## Arabidopsis thaliana Serine carboxypeptidase-like 42 (SCPL42)

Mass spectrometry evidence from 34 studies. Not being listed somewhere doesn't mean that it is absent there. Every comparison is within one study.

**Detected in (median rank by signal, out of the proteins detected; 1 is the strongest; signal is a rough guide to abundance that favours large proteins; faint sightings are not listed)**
* seed — no. 1900 of 7800 (1 study)
* whole plant — no. 1700 of 5600 (4 studies, 1500 to 2600)
* rosette — no. 1600 of 4600 (2 studies, 1600 to 1700)
* shoot — no. 1800 of 5200 (4 studies, 790 to 2100)
* leaf — no. 1400 of 3000 (4 studies, 220 to 1900)
* leaf epidermis — no. 1600 of 3700 (1 study)
* leaf epidermis (Arabidopsis thaliana with Fusarium graminearum) — no. 1800 of 3600 (1 study)
* seedling — no. 2300 of 5000 (10 studies, middle half 2000 to 3000)
* root — no. 3400 of 7100 (2 studies, 2300 to 4600)
* cell suspension culture — no. 3000 of 4800 (1 study)

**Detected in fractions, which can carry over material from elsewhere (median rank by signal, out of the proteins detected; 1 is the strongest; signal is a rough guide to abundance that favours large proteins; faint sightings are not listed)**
* leaf apoplast, apoplastic fluid — no. 130 of 1400 (2 studies, 54 to 210)
* leaf apoplast, apoplastic fluid (Arabidopsis thaliana with Albugo candida) — no. 230 of 2000 (1 study)
* leaf, apoplastic fluid — no. 190 of 1300 (1 study)
* leaf apoplast, apoplastic fluid (Arabidopsis thaliana with Albugo laibachii) — no. 320 of 2000 (1 study)
* rosette, apoplast — no. 230 of 820 (1 study)
* leaf, cell wall — no. 630 of 2300 (1 study)
* seed, polysomes — no. 1300 of 6400 (1 study)
* seed, monosomes — no. 1700 of 6300 (1 study)

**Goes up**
* cold acclimation vs non-acclimated [apoplastic cell wall-associated proteins extracted with CaCl2 from rosettes of Arabidopsis thaliana accession Col-0]: 2.1x (n=4)
* imbibed (48 h) vs freshly harvested seeds, polysomal fraction [seeds of Arabidopsis thaliana accession Col-0]: 3.2x (n=3)
* bpg2-2 mutant vs wild type [3-day-old Arabidopsis thaliana seedlings]: 3.5x (n=3)
* bpg2 mutant with heterozygous uS10c deletion vs wild type [3-day-old Arabidopsis thaliana seedlings]: 3.6x (n=3)

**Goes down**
* Cvi-0 vs Col-0, imbibed seeds, monosomal fraction [seeds of Arabidopsis thaliana accession Cvi-0 vs seeds of Arabidopsis thaliana accession Col-0]: 2.8x (n=3)
* Cvi-0 vs Col-0, imbibed seeds, polysomal fraction [seeds of Arabidopsis thaliana accession Cvi-0 vs seeds of Arabidopsis thaliana accession Col-0]: 2.1x (n=3)
* nitrogen starvation vs control with nitrogen, in atg5 knockout [Arabidopsis thaliana plants]: 1.8x (n=4)

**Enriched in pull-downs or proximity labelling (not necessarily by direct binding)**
* AtGRP7 RNA bait pull-down vs empty beads [AtGRP7 RNA-bait pull-downs from nuclear protein extract of Arabidopsis thaliana seedlings vs empty-bead pull-downs from nuclear protein extract of Arabidopsis thaliana seedlings]: 2.3x (n=4)
* AHA-labelled click enrichment vs no-AHA control [click-enriched newly synthesized proteins from Arabidopsis thaliana seedlings]: 2x (n=4)